Liver proteome after hepatocyte Tsc1 deletion in fasted female mice (rows 1–196 of 589)

Tsc1 encodes hamartin, part of the TSC complex that inactivates Rheb and so holds mTORC1 off until insulin or growth-factor signalling arrives. Here Tsc1 was deleted in hepatocytes with an albumin-driven Cre, and whole livers of adult females fasted for 24 hours were compared with those of wild-type mice.

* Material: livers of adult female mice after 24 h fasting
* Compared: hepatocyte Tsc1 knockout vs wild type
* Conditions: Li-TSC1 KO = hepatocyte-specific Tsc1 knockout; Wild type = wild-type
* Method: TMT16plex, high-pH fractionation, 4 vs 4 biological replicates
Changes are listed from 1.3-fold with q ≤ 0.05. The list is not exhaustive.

Of 7295 proteins compared, 238 were higher and 351 lower in “Li-TSC1 KO” than in “Wild type”.

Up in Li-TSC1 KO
* Ppp1r1b [Q60829] — 4.4-fold, 4/4 agree
* Renbp [P82343] — 3.8-fold, 4/4 agree
* Espn [Q9ET47] — 3.5-fold, 4/4 agree
* Slc5a1 [Q8C3K6] — 3.3-fold, 4/4 agree
* Sult5a1 [Q91X36] — 3.2-fold, 4/4 agree
* Plin4 [O88492] — 2.9-fold, 4/4 agree
* Sult1c2 [Q9D939] — 2.7-fold, 4/4 agree
* Apol9b [Q8C7I4] — 2.7-fold, 4/4 agree
* Kcnn2/Kcnn3 [P58390] — 2.7-fold, 4/4 agree
* Cyp46a1 [Q9WVK8] — 2.6-fold, 4/4 agree
* Apol9a [Q8VDU3] — 2.5-fold, 4/4 agree
* Anxa13 [Q99JG3] — 2.4-fold, 4/4 agree
* Nebl [Q9DC07] — 2.3-fold, 4/4 agree
* Enah [Q03173] — 2.3-fold, 4/4 agree
* Gas2 [P11862] — 2.3-fold, 4/4 agree
* Gsta2 [P10648] — 2.2-fold, 4/4 agree
* Hspb1 [P14602] — 2.1-fold, 4/4 agree
* Egfl7 [Q9QXT5] — 2-fold, 4/4 agree
* Ttc39a [A2ACP1] — 2-fold, 4/4 agree
* Fabp5 [Q05816] — 2-fold, 4/4 agree
* Rtp3 [Q5QGU6] — 2-fold, 4/4 agree
* Krt7 [Q9DCV7] — 2-fold, 4/4 agree
* Tmsb15l [Q8C0W0] — 1.9-fold, 4/4 agree
* Epcam [Q99JW5] — 1.9-fold, 4/4 agree
* Chsy3 [Q5DTK1] — 1.9-fold, 4/4 agree
* Anxa5 [P48036] — 1.9-fold, 4/4 agree
* Gsta1 [P13745] — 1.9-fold, 4/4 agree
* Plin3 [Q9DBG5] — 1.8-fold, 4/4 agree
* Cyp2f2 [P33267] — 1.8-fold, 4/4 agree
* Krt19 [P19001] — 1.8-fold, 4/4 agree
* Micall2 [Q3TN34] — 1.8-fold, 4/4 agree
* Comtd1 [Q8BIG7] — 1.8-fold, 4/4 agree
* Tgtp1/Tgtp2 [Q62293] — 1.8-fold, 4/4 agree
* H2-Aa [P14434] — 1.8-fold, 4/4 agree
* Clic5 [Q8BXK9] — 1.8-fold, 4/4 agree
* Fdps [Q920E5] — 1.8-fold, 4/4 agree
* Cyp2u1 [Q9CX98] — 1.7-fold, 4/4 agree
* Hps1 [O08983] — 1.7-fold, 4/4 agree
* Tm4sf4 [Q91XD3] — 1.7-fold, 4/4 agree
* Osbpl3 [Q9DBS9] — 1.7-fold, 4/4 agree
* Cyp2b10 [Q9WUD0] — 1.7-fold, 4/4 agree
* Mroh1 [E0CZ22] — 1.7-fold, 4/4 agree
* Arhgap6 [O54834] — 1.7-fold, 4/4 agree
* Itgb4 [A2A863] — 1.7-fold, 4/4 agree
* Hkdc1 [Q91W97] — 1.7-fold, 4/4 agree
* Cdh1 [P09803] — 1.7-fold, 4/4 agree
* Tspan8 [Q8R3G9] — 1.7-fold, 4/4 agree
* Uap1l1 [Q3TW96] — 1.7-fold, 4/4 agree
* Acacb [E9Q4Z2] — 1.7-fold, 4/4 agree
* Mast2 [Q60592] — 1.7-fold, 4/4 agree
* Aprt [P08030] — 1.7-fold, 4/4 agree
* Bdh2 [Q8JZV9] — 1.7-fold, 4/4 agree
* H2-Eb1 [P18468] — 1.6-fold, 4/4 agree
* Fblim1 [Q71FD7] — 1.6-fold, 4/4 agree
* Tprn [A2AI08] — 1.6-fold, 4/4 agree
* Arhgef16 [Q3U5C8] — 1.6-fold, 4/4 agree
* S100a11 [P50543] — 1.6-fold, 4/4 agree
* Itih5 [Q8BJD1] — 1.6-fold, 4/4 agree
* Aktip [Q64362] — 1.6-fold, 4/4 agree
* Acox3 [Q9EPL9] — 1.6-fold, 4/4 agree
* Ubl4a [P21126] — 1.6-fold, 4/4 agree
* Sh2d4b [A6X942] — 1.6-fold, 4/4 agree
* Ptgr1 [Q91YR9] — 1.6-fold, 4/4 agree
* Serpinb8 [O08800] — 1.6-fold, 4/4 agree
* Tsen2 [Q6P7W5] — 1.6-fold, 4/4 agree
* Ap1ar [E9PYF7] — 1.6-fold, 4/4 agree
* Tmsb10 [Q6ZWY8] — 1.6-fold, 4/4 agree
* Pgm3 [Q9CYR6] — 1.5-fold, 4/4 agree
* Etnppl [Q8BWU8] — 1.5-fold, 4/4 agree
* Tia1 [P52912] — 1.5-fold, 4/4 agree
* Islr [Q6GU68] — 1.5-fold, 4/4 agree
* Sh2d4a [Q9D7V1] — 1.5-fold, 4/4 agree
* Dynll2 [Q9D0M5] — 1.5-fold, 4/4 agree
* Gnpda1 [O88958] — 1.5-fold, 4/4 agree
* G6pdx [Q00612] — 1.5-fold, 4/4 agree
* Fchsd1 [Q6PFY1] — 1.5-fold, 4/4 agree
* Myh10 [Q61879] — 1.5-fold, 4/4 agree
* Slc35b3 [Q922Q5] — 1.5-fold, 4/4 agree
* Smpd3 [Q9JJY3] — 1.5-fold, 4/4 agree
* Mospd1 [Q8VEL0] — 1.5-fold, 4/4 agree
* Pfkp [Q9WUA3] — 1.5-fold, 4/4 agree
* Ak1 [Q9R0Y5] — 1.5-fold, 4/4 agree
* Mrc2 [Q64449] — 1.5-fold, 4/4 agree
* Akr1a1 [Q9JII6] — 1.5-fold, 4/4 agree
* Pigr [O70570] — 1.5-fold, 4/4 agree
* S100a6 [P14069] — 1.5-fold, 4/4 agree
* Misp [Q9D279] — 1.5-fold, 4/4 agree
* Cd63 [P41731] — 1.5-fold, 4/4 agree
* Prg2 [Q61878] — 1.5-fold, 4/4 agree
* Wipi1 [Q8R3E3] — 1.5-fold, 4/4 agree
* Galk2 [Q68FH4] — 1.5-fold, 4/4 agree
* Arhgef37 [A1IGU4] — 1.5-fold, 4/4 agree
* Hps4 [Q99KG7] — 1.5-fold, 4/4 agree
* Tes [P47226] — 1.5-fold, 4/4 agree
* Lama5 [Q61001] — 1.5-fold, 4/4 agree
* Fam13a [Q8BGI4] — 1.5-fold, 4/4 agree
* Ly75 [Q60767] — 1.5-fold, 4/4 agree
* Dap [Q91XC8] — 1.5-fold, 4/4 agree

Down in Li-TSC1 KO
* Slco1a1 [Q9QXZ6] — 6.4-fold, 4/4 agree
* Cyp3a44 [Q9EQW4] — 5.6-fold, 4/4 agree
* A1bg [Q19LI2] — 3-fold, 4/4 agree
* Cyp2c38 [P56655] — 2.5-fold, 4/4 agree
* Hao2 [Q9NYQ2] — 2.4-fold, 4/4 agree
* Tsc1 [Q9EP53] — 2.3-fold, 4/4 agree
* Cyp2a4 [P15392] — 2.3-fold, 4/4 agree
* Ces1f [Q91WU0] — 2.2-fold, 4/4 agree
* Ces3a [Q63880] — 2.2-fold, 4/4 agree
* Hbb-bs [A8DUK4] — 2.2-fold, 4/4 agree
* Tymp [Q99N42] — 2.1-fold, 4/4 agree
* Tnn [Q80Z71] — 2.1-fold, 4/4 agree
* Ighv1-11 [A0A0A6YWI9] — 2.1-fold, 4/4 agree
* Sult3a1 [O35403] — 2.1-fold, 4/4 agree
* Ces2a [Q8QZR3] — 2.1-fold, 4/4 agree
* Serpina3k [P07759] — 2-fold, 4/4 agree
* Hba [P01942] — 2-fold, 4/4 agree
* Ca1 [P13634] — 2-fold, 4/4 agree
* Cd1d1/Cd1d2 [P11609] — 2-fold, 4/4 agree
* Slc38a3 [Q9DCP2] — 2-fold, 4/4 agree
* Ca2 [P00920] — 1.9-fold, 4/4 agree
* Slc4a1 [P04919] — 1.9-fold, 4/4 agree
* Spta1 [P08032] — 1.9-fold, 4/4 agree
* Cep350 [E9Q309] — 1.9-fold, 4/4 agree
* Ces1d [Q8VCT4] — 1.9-fold, 4/4 agree
* Me1 [P06801] — 1.9-fold, 4/4 agree
* Hp [Q61646] — 1.9-fold, 4/4 agree
* Acot2 [Q9QYR9] — 1.9-fold, 4/4 agree
* Ctsf [Q9R013] — 1.8-fold, 4/4 agree
* Slc22a5 [Q9Z0E8] — 1.8-fold, 4/4 agree
* Csad [Q9DBE0] — 1.8-fold, 4/4 agree
* Them4 [Q3UUI3] — 1.8-fold, 4/4 agree
* Acot1 [O55137] — 1.8-fold, 4/4 agree
* Scpep1 [Q920A5] — 1.8-fold, 4/4 agree
* Npr3 [P70180] — 1.8-fold, 4/4 agree
* Lipa [Q9Z0M5] — 1.8-fold, 4/4 agree
* Tsc2 [Q61037] — 1.8-fold, 4/4 agree
* Ugt1a10 [E9PXN7] — 1.8-fold, 4/4 agree
* Fam25a [Q8CF02] — 1.8-fold, 4/4 agree
* Bpgm [P15327] — 1.8-fold, 4/4 agree
* Acot3 [Q9QYR7] — 1.8-fold, 4/4 agree
* Sptb [P15508] — 1.8-fold, 4/4 agree
* Dmtn [Q9WV69] — 1.8-fold, 4/4 agree
* Ank1 [Q02357] — 1.8-fold, 4/4 agree
* Cyp2c69 [E9PXC3] — 1.8-fold, 4/4 agree
* Tmem254 [P0DN89] — 1.7-fold, 4/4 agree
* Alb [P07724] — 1.7-fold, 4/4 agree
* Slco2b1 [Q8BXB6] — 1.7-fold, 4/4 agree
* Soat2 [O88908] — 1.7-fold, 4/4 agree
* Cyp2c67 [Q569X9] — 1.7-fold, 4/4 agree
* Gpd1 [P13707] — 1.7-fold, 4/4 agree
* Slc22a26 [Q91WJ2] — 1.7-fold, 4/4 agree
* Abcg5 [Q99PE8] — 1.7-fold, 4/4 agree
* Serpina1e [Q00898] — 1.7-fold, 4/4 agree
* Phykpl [Q8R1K4] — 1.7-fold, 4/4 agree
* Epb42 [P49222] — 1.7-fold, 4/4 agree
* Sult2a8 [Q8BGL3] — 1.7-fold, 4/4 agree
* Alas1 [Q8VC19] — 1.7-fold, 4/4 agree
* Pi16 [Q9ET66] — 1.7-fold, 4/4 agree
* Hamp/Hamp2 [Q9EQ21] — 1.7-fold, 4/4 agree
* H1f10 [Q80ZM5] — 1.7-fold, 4/4 agree
* Hsd17b2 [P51658] — 1.6-fold, 4/4 agree
* Nin [Q61043] — 1.6-fold, 4/4 agree
* Add2 [Q9QYB8] — 1.6-fold, 4/4 agree
* Manba [Q8K2I4] — 1.6-fold, 4/4 agree
* Rcl1 [Q9JJT0] — 1.6-fold, 4/4 agree
* Slc22a1 [O08966] — 1.6-fold, 4/4 agree
* Slc17a3 [G3UWD9] — 1.6-fold, 4/4 agree
* Inhbc [P55104] — 1.6-fold, 4/4 agree
* Cyp26a1 [O55127] — 1.6-fold, 4/4 agree
* Ugt1a2 [P70691] — 1.6-fold, 4/4 agree
* Asah2 [Q9JHE3] — 1.6-fold, 4/4 agree
* Raet1d [Q9JI58] — 1.6-fold, 4/4 agree
* Treml1 [Q8K558] — 1.6-fold, 4/4 agree
* Gaa [P70699] — 1.6-fold, 4/4 agree
* Ighg3 [P03987] — 1.6-fold, 4/4 agree
* Serpine2 [Q07235] — 1.6-fold, 4/4 agree
* Pex11a [Q9Z211] — 1.6-fold, 4/4 agree
* Mzb1 [Q9D8I1] — 1.6-fold, 4/4 agree
* Mup3 [P04939] — 1.6-fold, 4/4 agree
* Ehhadh [Q9DBM2] — 1.6-fold, 4/4 agree
* Abcg8 [Q9DBM0] — 1.6-fold, 4/4 agree
* Btd [Q8CIF4] — 1.6-fold, 4/4 agree
* Pon1 [P52430] — 1.6-fold, 4/4 agree
* Apoc3 [P33622] — 1.6-fold, 4/4 agree
* Atp2a3 [Q64518] — 1.6-fold, 4/4 agree
* Plin5 [Q8BVZ1] — 1.6-fold, 4/4 agree
* Rnaset2b/Rnaset2a [C0HKG6] — 1.6-fold, 4/4 agree
* Arsk [Q9D2L1] — 1.6-fold, 4/4 agree
* Cfd [P03953] — 1.6-fold, 4/4 agree
* Slc22a27 [Q76M72] — 1.6-fold, 4/4 agree
* Lrg1 [Q91XL1] — 1.6-fold, 4/4 agree
* Sult1a1 [E9QNL5] — 1.6-fold, 4/4 agree
* Slc2a3 [P32037] — 1.6-fold, 4/4 agree
* C3 [P01027] — 1.6-fold, 4/4 agree
* C4bpa [P08607] — 1.5-fold, 4/4 agree
* Naga [Q9QWR8] — 1.5-fold, 4/4 agree
* Decr1 [Q9CQ62] — 1.5-fold, 4/4 agree

Hamartin itself is lower; it is not lost entirely because the deletion spares non-hepatocyte cells. Several cytochrome P450s, carboxylesterases and the transporter Slco1a1 fall, whereas keratin 7 and EpCAM, markers of biliary-type epithelium, rise. Haemoglobin chains, carbonic anhydrase 1, band 3 and erythrocyte spectrin are also lower, which likely reflects less blood in the mutant livers rather than a change in hepatocytes.